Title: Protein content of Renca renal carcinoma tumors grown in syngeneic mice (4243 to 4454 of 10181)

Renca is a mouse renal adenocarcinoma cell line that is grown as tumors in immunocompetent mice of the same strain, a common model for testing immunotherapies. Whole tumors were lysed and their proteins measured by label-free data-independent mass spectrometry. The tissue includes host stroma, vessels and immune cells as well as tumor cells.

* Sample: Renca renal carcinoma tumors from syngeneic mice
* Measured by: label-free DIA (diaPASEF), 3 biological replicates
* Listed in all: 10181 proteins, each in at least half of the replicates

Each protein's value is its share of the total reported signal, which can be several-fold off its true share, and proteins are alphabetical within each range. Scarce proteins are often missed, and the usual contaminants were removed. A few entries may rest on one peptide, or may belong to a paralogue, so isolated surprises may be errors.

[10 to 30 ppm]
* Aatf (Protein AATF)
* Aebp1 (Adipocyte enhancer-binding protein 1)
* Akap12 (A-kinase anchor protein 12)
* Anapc1 (Anaphase-promoting complex subunit 1)
* Anapc5 (Anaphase-promoting complex subunit 5)
* Anapc7 (Anaphase-promoting complex subunit 7)
* Ap1g2 (AP-1 complex subunit gamma-like 2)
* Apaf1 (Apoptotic protease-activating factor 1)
* Arsa (Arylsulfatase A)
* Atp2c1 (Calcium-transporting ATPase type 2C member 1)
* Atp6v0c (V-type proton ATPase 16 kDa proteolipid subunit c)
* Atp9a (Probable phospholipid-transporting ATPase IIA)
* Baz2a (Bromodomain adjacent to zinc finger domain protein 2A)
* Bcar1 (Breast cancer anti-estrogen resistance protein 1)
* Bloc1s1 (Biogenesis of lysosome-related organelles complex 1 subunit 1)
* Bloc1s5 (Biogenesis of lysosome-related organelles complex 1 subunit 5)
* Bola2 (BolA-like protein 2)
* C1galt1c1 (C1GALT1-specific chaperone 1)
* Cacna1s (Voltage-dependent L-type calcium channel subunit alpha-1S)
* Cactin (Splicing factor Cactin)
* Camlg (Guided entry of tail-anchored proteins factor CAMLG)
* Casp7 (Caspase-7)
* Cc2d1a (Coiled-coil and C2 domain-containing protein 1A)
* Cd40 (Tumor necrosis factor receptor superfamily member 5)
* Cd69 (Early activation antigen CD69)
* Cdc42ep1 (Cdc42 effector protein 1)
* Cdk16 (Cyclin-dependent kinase 16)
* Cdk18 (Cyclin-dependent kinase 18)
* Cdk7 (Cyclin-dependent kinase 7)
* Cenpc (Centromere protein C)
* Cenpv (Centromere protein V)
* Cep55 (Centrosomal protein of 55 kDa)
* Cert1 (Ceramide transfer protein)
* Chka (Choline kinase alpha)
* Ciao3 (Cytosolic iron-sulfur assembly component 3)
* Clip1 (CAP-Gly domain-containing linker protein 1)
* Clip2 (CAP-Gly domain-containing linker protein 2)
* Cnot2 (CCR4-NOT transcription complex subunit 2)
* Cnot7 (CCR4-NOT transcription complex subunit 7)
* Cog1 (Conserved oligomeric Golgi complex subunit 1)
* Cog8 (Conserved oligomeric Golgi complex subunit 8)
* Coq7 (NADPH-dependent 3-demethoxyubiquinone 3-hydroxylase, mitochondrial)
* Creb1 (Cyclic AMP-responsive element-binding protein 1)
* Ctc1 (CST complex subunit CTC1)
* Ctdnep1 (CTD nuclear envelope phosphatase 1)
* Ctr9 (RNA polymerase-associated protein CTR9 homolog)
* Cwc22 (Pre-mRNA-splicing factor CWC22 homolog)
* Czib (CXXC motif containing zinc binding protein)
* Ddx20 (Probable ATP-dependent RNA helicase DDX20)
* Derl3 (Derlin-3)
* Dimt1 (Dimethyladenosine transferase)
* Dmac2l (ATP synthase subunit s, mitochondrial)
* Dohh (Deoxyhypusine hydroxylase)
* Dph1 (2-(3-amino-3-carboxypropyl)histidine synthase subunit 1)
* Dtnbp1 (Dysbindin)
* Dus3l (tRNA-dihydrouridine(47) synthase [NAD(P)(+)]-like)
* Eef1akmt1 (EEF1A lysine methyltransferase 1)
* Egfr (Epidermal growth factor receptor)
* Elmo2 (Engulfment and cell motility protein 2)
* Elp6 (Elongator complex protein 6)
* Erc1 (ELKS/Rab6-interacting/CAST family member 1)
* Esf1 (ESF1 homolog)
* Exoc8 (Exocyst complex component 8)
* Fabp5 (Fatty acid-binding protein 5)
* Fads3 (Fatty acid desaturase 3)
* Farp2 (FERM, ARHGEF and pleckstrin domain-containing protein 2)
* Fblim1 (Filamin-binding LIM protein 1)
* Fbxo7 (F-box only protein 7)
* Fcf1 (rRNA-processing protein FCF1 homolog)
* Fhl2 (Four and a half LIM domains protein 2)
* Fkbp7 (Peptidyl-prolyl cis-trans isomerase FKBP7)
* Fmo5 (Flavin-containing monooxygenase 5)
* Fto (Alpha-ketoglutarate-dependent dioxygenase FTO)
* Fuca1 (Tissue alpha-L-fucosidase)
* Fut11 (GDP-fucose protein O-fucosyltransferase 4)
* Gcc1 (GRIP and coiled-coil domain-containing protein 1)
* Gga2 (ADP-ribosylation factor-binding protein GGA2)
* Gle1 (mRNA export factor GLE1)
* Gmip (GEM-interacting protein)
* Gpr89 (Golgi pH regulator)
* Gramd4 (GRAM domain-containing protein 4)
* Gsk3a (Glycogen synthase kinase-3 alpha)
* Gsta4 (Glutathione S-transferase A4)
* Gstp2 (Glutathione S-transferase P 2)
* H2bc1 (Histone H2B type 1-A)
* Helz (Probable helicase with zinc finger domain)
* Hsd11b2 (11-beta-hydroxysteroid dehydrogenase type 2)
* Igkv5-48 (Immunoglobulin kappa variable 5-48)
* Insr (Insulin receptor)
* Ints5 (Integrator complex subunit 5)
* Ints6 (Integrator complex subunit 6)
* Ints7 (Integrator complex subunit 7)
* Ints8 (Integrator complex subunit 8)
* Ints9 (Integrator complex subunit 9)
* Itih1 (Inter-alpha-trypsin inhibitor heavy chain H1)
* Kti12 (Protein KTI12 homolog)
* Ldlr (Low-density lipoprotein receptor)
* Leprot (Leptin receptor gene-related protein)
* Limd1 (LIM domain-containing protein 1)
* Lipe (Hormone-sensitive lipase)
* Lpgat1 (Acyl-CoA:lysophosphatidylglycerol acyltransferase 1)
* Maip1 (m-AAA protease-interacting protein 1, mitochondrial)
* Map3k2 (Mitogen-activated protein kinase kinase kinase 2)
* Mcrip1 (Mapk-regulated corepressor-interacting protein 1)
* Mettl13 (eEF1A lysine and N-terminal methyltransferase)
* Mettl9 (Protein-L-histidine N-pros-methyltransferase)
* Minpp1 (Multiple inositol polyphosphate phosphatase 1)
* Misp (Mitotic interactor and substrate of PLK1)
* Mpi (Mannose-6-phosphate isomerase)
* Mrpl55 (Large ribosomal subunit protein mL55)
* Msra (Mitochondrial peptide methionine sulfoxide reductase)
* Mtatp6 (ATP synthase F(0) complex subunit a)
* Mtfr1l (Mitochondrial fission regulator 1-like)
* Mtif3 (Translation initiation factor IF-3, mitochondrial)
* Mtm1 (Myotubularin)
* Mtmr3 (Phosphatidylinositol-3,5-bisphosphate 3-phosphatase MTMR3)
* Mtx2 (Metaxin-2)
* Myd88 (Myeloid differentiation primary response protein MyD88)
* Myo1a (Unconventional myosin-Ia)
* Ncbp3 (Nuclear cap-binding protein subunit 3)
* Ndc1 (Nucleoporin NDC1)
* Ndufaf7 (Protein arginine methyltransferase NDUFAF7, mitochondrial)
* Necap1 (Adaptin ear-binding coat-associated protein 1)
* Nedd1 (Protein NEDD1)
* Nelfa (Negative elongation factor A)
* Nelfcd (Negative elongation factor D)
* Nfam1 (NFAT activation molecule 1)
* Nlrx1 (NLR family member X1)
* Nme3 (Nucleoside diphosphate kinase 3)
* Nrf1 (Nuclear respiratory factor 1)
* Nubpl (Iron-sulfur cluster transfer protein NUBPL)
* Nufip2 (FMR1-interacting protein NUFIP2)
* Ormdl1 (ORM1-like protein 1)
* Osbpl1a (Oxysterol-binding protein-related protein 1)
* Otud6a (OTU domain-containing protein 6A)
* P04224 (H-2 class II histocompatibility antigen, E-K alpha chain)
* Palm3 (Paralemmin-3)
* Pals2 (Protein PALS2)
* Pcmtd1 (Protein-L-isoaspartate O-methyltransferase domain-containing protein 1)
* Pdcd2 (Programmed cell death protein 2)
* Pex5 (Peroxisomal targeting signal 1 receptor)
* Phip (PH-interacting protein)
* Phpt1 (14 kDa phosphohistidine phosphatase)
* Pi4kb (Phosphatidylinositol 4-kinase beta)
* Pir (Pirin)
* Pla2g15 (Lysosomal phospholipase A and acyltransferase)
* Plekhf1 (Pleckstrin homology domain-containing family F member 1)
* Plekhm2 (Pleckstrin homology domain-containing family M member 2)
* Plpp2 (Phospholipid phosphatase 2)
* Plxna4 (Plexin-A4)
* Ppp2r1b (Serine/threonine-protein phosphatase 2A 65 kDa regulatory subunit A beta isoform)
* Prkab2 (5'-AMP-activated protein kinase subunit beta-2)
* Ptdss1 (Phosphatidylserine synthase 1)
* Pxk (PX domain-containing protein kinase-like protein)
* Q8C3W1 (Uncharacterized protein C1orf198 homolog)
* Rcor1 (REST corepressor 1)
* Rexo4 (RNA exonuclease 4)
* Rhd (Blood group Rh(D) polypeptide)
* Ripk3 (Receptor-interacting serine/threonine-protein kinase 3)
* Rmnd5a (E3 ubiquitin-protein ligase RMND5A)
* Rp2 (Protein XRP2)
* Rpp40 (Ribonuclease P protein subunit p40)
* Rprd1a (Regulation of nuclear pre-mRNA domain-containing protein 1A)
* Rrm2b (Ribonucleoside-diphosphate reductase subunit M2 B)
* Scaf4 (SR-related and CTD-associated factor 4)
* Sil1 (Nucleotide exchange factor SIL1)
* Slc25a46 (Mitochondrial outer membrane protein SLC25A46)
* Slc29a1 (Equilibrative nucleoside transporter 1)
* Slc39a1 (Zinc transporter ZIP1)
* Slc39a13 (Zinc transporter ZIP13)
* Slc39a7 (Zinc transporter SLC39A7)
* Slc49a4 (Solute carrier family 49 member 4)
* Slc4a2 (Anion exchange protein 2)
* Smg8 (Nonsense-mediated mRNA decay factor SMG8)
* Smim8 (Small integral membrane protein 8)
* Sorbs1 (Sorbin and SH3 domain-containing protein 1)
* Sp1 (Transcription factor Sp1)
* Sp110 (Sp110 nuclear body protein)
* Specc1l (Cytospin-A)
* St3gal1 (CMP-N-acetylneuraminate-beta-galactosamide-alpha-2,3-sialyltransferase 1)
* Stard3 (StAR-related lipid transfer protein 3)
* Ston1 (Stonin-1)
* Syf2 (Pre-mRNA-splicing factor SYF2)
* Tapt1 (Transmembrane anterior posterior transformation protein 1)
* Tbrg1 (Transforming growth factor beta regulator 1)
* Tceanc (Transcription elongation factor A N-terminal and central domain-containing protein)
* Tdrkh (Tudor and KH domain-containing protein)
* Tgfb1 (Transforming growth factor beta-1 proprotein)
* Tle1 (Transducin-like enhancer protein 1)
* Tmem106a (Transmembrane protein 106A)
* Tmem131 (Transmembrane protein 131)
* Tmem176a (Transmembrane protein 176A)
* Tmem192 (Transmembrane protein 192)
* Tmem259 (Membralin)
* Tmem41b (Transmembrane protein 41B)
* Tnfrsf22 (Tumor necrosis factor receptor superfamily member 22)
* Top3b (DNA topoisomerase 3-beta-1)
* Tp53rkb (EKC/KEOPS complex subunit Tp53rkb)
* Trappc11 (Trafficking protein particle complex subunit 11)
* Trim32 (E3 ubiquitin-protein ligase TRIM32)
* Tsc22d4 (TSC22 domain family protein 4)
* Ttc7b (Tetratricopeptide repeat protein 7B)
* Txnl4a (Thioredoxin-like protein 4A)
* Ube2j1 (Ubiquitin-conjugating enzyme E2 J1)
* Ube2q2 (Ubiquitin-conjugating enzyme E2 Q2)
* Upp1 (Uridine phosphorylase 1)
* Use1 (Vesicle transport protein USE1)
* Utp3 (Something about silencing protein 10)
* Uxt (Protein UXT)
* Virma (Protein virilizer homolog)
* Washc3 (WASH complex subunit 3)
* Znf518b (Zinc finger protein 518B)